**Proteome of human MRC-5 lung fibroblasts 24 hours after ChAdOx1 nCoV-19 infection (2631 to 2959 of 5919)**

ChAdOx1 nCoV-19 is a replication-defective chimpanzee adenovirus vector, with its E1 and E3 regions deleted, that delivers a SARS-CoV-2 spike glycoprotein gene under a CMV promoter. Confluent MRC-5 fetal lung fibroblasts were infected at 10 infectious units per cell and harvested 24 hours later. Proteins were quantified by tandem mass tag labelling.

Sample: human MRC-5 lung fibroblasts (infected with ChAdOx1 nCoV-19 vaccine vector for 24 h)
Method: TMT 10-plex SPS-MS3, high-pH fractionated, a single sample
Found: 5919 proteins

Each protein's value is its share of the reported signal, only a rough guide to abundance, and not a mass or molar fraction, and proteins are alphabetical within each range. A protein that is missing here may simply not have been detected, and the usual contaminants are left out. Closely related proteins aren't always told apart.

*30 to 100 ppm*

| Gene | Accession |
| --- | --- |
| AAMDC | Q9H7C9 |
| ACAT2 | Q9BWD1 |
| ACBD5 | Q5T8D3 |
| ACY1 | Q03154 |
| AFDN | P55196 |
| ALG1 | Q9BT22 |
| AMPD3 | Q01432 |
| ANKMY2 | Q8IV38 |
| ANTXR2 | P58335 |
| APOBEC3C | Q9NRW3 |
| ARAF | P10398 |
| ARHGAP5 | Q13017 |
| ARHGEF18 | Q6ZSZ5 |
| ARHGEF40 | Q8TER5 |
| ARID1A | O14497 |
| ARK2N | Q96B23 |
| ARMC6 | Q6NXE6 |
| ARMH3 | Q5T2E6 |
| ARRB1 | P49407 |
| ATP6AP1 | Q15904 |
| ATP6V0A2 | Q9Y487 |
| ATRN | O75882 |
| AXL | P30530 |
| B2M | P61769 |
| BAIAP2 | Q9UQB8 |
| BAIAP2L1 | Q9UHR4 |
| BCAS3 | Q9H6U6 |
| BCAT2 | O15382 |
| BDH2 | Q9BUT1 |
| BNIP1 | Q12981 |
| BORCS5 | Q969J3 |
| BRK1 | Q8WUW1 |
| BUD31 | P41223 |
| C2CD5 | Q86YS7 |
| CALCOCO2 | Q13137 |
| CASP3 | P42574 |
| CAV2 | P51636 |
| CBFB | Q13951 |
| CCDC25 | Q86WR0 |
| CCDC9 | Q9Y3X0 |
| CCDC92 | Q53HC0 |
| CD276 | Q5ZPR3 |
| CDC34 | P49427 |
| CDK11B | P21127 |
| CEP170B | Q9Y4F5 |
| CERCAM | Q5T4B2 |
| CERS5 | Q8N5B7 |
| CHD1L | Q86WJ1 |
| CHMP1B | Q7LBR1 |
| CHPF2 | Q9P2E5 |
| CHRM2 | P08172 |
| CHTOP | Q9Y3Y2 |
| CLMP | Q9H6B4 |
| CLPP | Q16740 |
| CMTR1 | Q8N1G2 |
| CNBP | P62633 |
| CNOT10 | Q9H9A5 |
| CNOT11 | Q9UKZ1 |
| CNOT2 | Q9NZN8 |
| COASY | Q13057 |
| COPS7A | Q9UBW8 |
| COPS8 | Q99627 |
| CRELD1 | Q96HD1 |
| CSTF2 | P33240 |
| CTSL | P07711 |
| CWC15 | Q9P013 |
| CYC1 | P08574 |
| DCAF7 | P61962 |
| DCBLD2 | Q96PD2 |
| DCTN6 | O00399 |
| DDX20 | Q9UHI6 |
| DDX52 | Q9Y2R4 |
| DENND2A | Q9ULE3 |
| DFFA | O00273 |
| DICER1 | Q9UPY3 |
| DLC1 | Q96QB1 |
| DLG5 | Q8TDM6 |
| DNAAF5 | Q86Y56 |
| DOCK4 | Q8N1I0 |
| DOK1 | Q99704 |
| DPP7 | Q9UHL4 |
| DTD1 | Q8TEA8 |
| DUSP3 | P51452 |
| DVL2 | O14641 |
| DYNLL2 | Q96FJ2 |
| EFEMP1 | Q12805 |
| EFEMP2 | O95967 |
| EIF4ENIF1 | Q9NRA8 |
| EMC4 | Q5J8M3 |
| EMC7 | Q9NPA0 |
| EOGT | Q5NDL2 |
| ERCC2 | P18074 |
| ERMP1 | Q7Z2K6 |
| ETFA | P13804 |
| EVI5 | O60447 |
| F2R | P25116 |
| FABP4 | P15090 |
| FAH | P16930 |
| FAHD1 | Q6P587 |
| FAM118B | Q9BPY3 |
| FASTKD2 | Q9NYY8 |
| FAU | P62861 |
| FCGRT | P55899 |
| FCHSD1 | Q86WN1 |
| FDFT1 | P37268 |
| FKBP11 | Q9NYL4 |
| FST | P19883 |
| FZD7 | O75084 |
| GALE | Q14376 |
| GALNS | P34059 |
| GATAD2B | Q8WXI9 |
| GATD1 | Q8NB37 |
| GET4 | Q7L5D6 |
| GFRA1 | P56159 |
| GGA1 | Q9UJY5 |
| GGT7 | Q9UJ14 |
| GLIPR2 | Q9H4G4 |
| GLMN | Q92990 |
| GLRX5 | Q86SX6 |
| GLT8D1 | Q68CQ7 |
| GNAQ | P50148 |
| GNG5 | P63218 |
| GNL2 | Q13823 |
| GNPDA2 | Q8TDQ7 |
| GOLPH3L | Q9H4A5 |
| GOLT1B | Q9Y3E0 |
| GPAA1 | O43292 |
| GPALPP1 | Q8IXQ4 |
| GPATCH8 | Q9UKJ3 |
| GPKOW | Q92917 |
| GPR107 | Q5VW38 |
| GPT2 | Q8TD30 |
| GPX1 | P07203 |
| GSK3A | P49840 |
| GSPT2 | Q8IYD1 |
| HLTF | Q14527 |
| HMGN4 | O00479 |
| HSF1 | Q00613 |
| HTRA1 | Q92743 |
| IFI35 | P80217 |
| IFIT3 | O14879 |
| ILKAP | Q9H0C8 |
| IRAK4 | Q9NWZ3 |
| IRF2BPL | Q9H1B7 |
| ITFG1 | Q8TB96 |
| IVD | P26440 |
| JPT1 | Q9UK76 |
| KDM1A | O60341 |
| KDM3B | Q7LBC6 |
| KIAA0319L | Q8IZA0 |
| KIF7 | Q2M1P5 |
| LARP6 | Q9BRS8 |
| LARP7 | Q4G0J3 |
| LARS2 | Q15031 |
| LPCAT1 | Q8NF37 |
| LRCH3 | Q96II8 |
| LRRFIP2 | Q9Y608 |
| LXN | Q9BS40 |
| LYPLA1 | O75608 |
| LZIC | Q8WZA0 |
| MAN1A2 | O60476 |
| MAP2K4 | P45985 |
| METAP1 | P53582 |
| MFSD10 | Q14728 |
| MICALL2 | Q8IY33 |
| MIPEP | Q99797 |
| MIX23 | Q4VC31 |
| MOSPD2 | Q8NHP6 |
| MOXD1 | Q6UVY6 |
| MRPL13 | Q9BYD1 |
| MRPL17 | Q9NRX2 |
| MRPL19 | P49406 |
| MRPL24 | Q96A35 |
| MRPL37 | Q9BZE1 |
| MT1F | P04733 |
| MTX1 | Q13505 |
| NAA16 | Q6N069 |
| NAALADL2 | Q58DX5 |
| NCAPG | Q9BPX3 |
| NCKIPSD | Q9NZQ3 |
| NDUFA12 | Q9UI09 |
| NDUFAF2 | Q8N183 |
| NEDD1 | Q8NHV4 |
| NHERF1 | O14745 |
| NMRAL1 | Q9HBL8 |
| NMT2 | O60551 |
| NOC2L | Q9Y3T9 |
| NOP16 | Q9Y3C1 |
| NOSIP | Q9Y314 |
| NPR2 | P20594 |
| NQO2 | P16083 |
| NSA2 | O95478 |
| NSRP1 | Q9H0G5 |
| NT5DC3 | Q86UY8 |
| NUDCD3 | Q8IVD9 |
| NUDT16 | Q96DE0 |
| OGFOD1 | Q8N543 |
| OVCA2 | Q8WZ82 |
| PALS1 | Q8N3R9 |
| PALS2 | Q9NZW5 |
| PCDH18 | Q9HCL0 |
| PDCD4 | Q53EL6 |
| PDCD5 | O14737 |
| PDE1C | Q14123 |
| PFDN1 | O60925 |
| PIN4 | Q9Y237 |
| PKN1 | Q16512 |
| PLRG1 | O43660 |
| PLXNB1 | O43157 |
| POLR1B | Q9H9Y6 |
| POLR2C | P19387 |
| POLR2E | P19388 |
| PPAT | Q06203 |
| PPIC | P45877 |
| PPIE | Q9UNP9 |
| PPIL4 | Q8WUA2 |
| PPM1B | O75688 |
| PPP2R3A | Q06190 |
| PPP2R5B | Q15173 |
| PPP4C | P60510 |
| PPP6R1 | Q9UPN7 |
| PRKCD | Q05655 |
| PRNP | P04156 |
| PSMG2 | Q969U7 |
| PTAR1 | Q7Z6K3 |
| PTPRM | P28827 |
| PUS1 | Q9Y606 |
| QKI | Q96PU8 |
| QNG1 | Q5T6V5 |
| RAB35 | Q15286 |
| RAB5A | P20339 |
| RAB5B | P61020 |
| RABGGTB | P53611 |
| RALGPS2 | Q86X27 |
| RARS2 | Q5T160 |
| RBBP4 | Q09028 |
| RBCK1 | Q9BYM8 |
| RBM8A | Q9Y5S9 |
| RDH10 | Q8IZV5 |
| RDH14 | Q9HBH5 |
| RHOB | P62745 |
| RPL22 | P35268 |
| RPS29 | P62273 |
| RRP1 | P56182 |
| RRP7A | Q9Y3A4 |
| RRP8 | O43159 |
| SAMD9L | Q8IVG5 |
| SCRN3 | Q0VDG4 |
| SDC2 | P34741 |
| SEC23B | Q15437 |
| SGCD | Q92629 |
| SGPP1 | Q9BX95 |
| SH3PXD2A | Q5TCZ1 |
| SH3RF1 | Q7Z6J0 |
| SHANK2 | Q9UPX8 |
| SIPA1L1 | O43166 |
| SLC17A5 | Q9NRA2 |
| SLC25A13 | Q9UJS0 |
| SLC27A4 | Q6P1M0 |
| SLC30A7 | Q8NEW0 |
| SLC7A11 | Q9UPY5 |
| SLC9A1 | P19634 |
| SMG6 | Q86US8 |
| SMG8 | Q8ND04 |
| SMG9 | Q9H0W8 |
| SNX19 | Q92543 |
| SP100 | P23497 |
| SRSF3 | P84103 |
| SSH1 | Q8WYL5 |
| STEAP3 | Q658P3 |
| STK3 | Q13188 |
| STRN | O43815 |
| STX7 | O15400 |
| SUPV3L1 | Q8IYB8 |
| SYNRG | Q9UMZ2 |
| TAB1 | Q15750 |
| TAX1BP3 | O14907 |
| TBC1D10A | Q9BXI6 |
| TBC1D17 | Q9HA65 |
| TBCC | Q15814 |
| TCEAL3 | Q969E4 |
| TCP11L1 | Q9NUJ3 |
| TFIP11 | Q9UBB9 |
| TIMM50 | Q3ZCQ8 |
| TMA7 | Q9Y2S6 |
| TMEM205 | Q6UW68 |
| TNS2 | Q63HR2 |
| TOR4A | Q9NXH8 |
| TPMT | P51580 |
| TRAM1 | Q15629 |
| TRAPPC12 | Q8WVT3 |
| TRAPPC13 | A5PLN9 |
| TRIM4 | Q9C037 |
| TRIM56 | Q9BRZ2 |
| TRIR | Q9BQ61 |
| TRUB1 | Q8WWH5 |
| TSC22D1 | Q15714 |
| TSFM | P43897 |
| TSPAN6 | O43657 |
| TST | Q16762 |
| TUBG1 | P23258 |
| TXNDC12 | O95881 |
| TXNDC9 | O14530 |
| U2AF1 | Q01081 |
| UBE2H | P62256 |
| UBE4A | Q14139 |
| UBL4A | P11441 |
| UBQLN4 | Q9NRR5 |
| UEVLD | Q8IX04 |
| UFC1 | Q9Y3C8 |
| UROD | P06132 |
| USP13 | Q92995 |
| USP32 | Q8NFA0 |
| UTP3 | Q9NQZ2 |
| VASN | Q6EMK4 |
| VPS26C | O14972 |
| VPS52 | Q8N1B4 |
| VTI1B | Q9UEU0 |
| WDR3 | Q9UNX4 |
| WDR43 | Q15061 |
| WDR47 | O94967 |
| WDR77 | Q9BQA1 |
| WDR82 | Q6UXN9 |
| WIPI2 | Q9Y4P8 |
| WWC2 | Q6AWC2 |
| XAB2 | Q9HCS7 |
| XPO4 | Q9C0E2 |
| YY1 | P25490 |
| ZFYVE16 | Q7Z3T8 |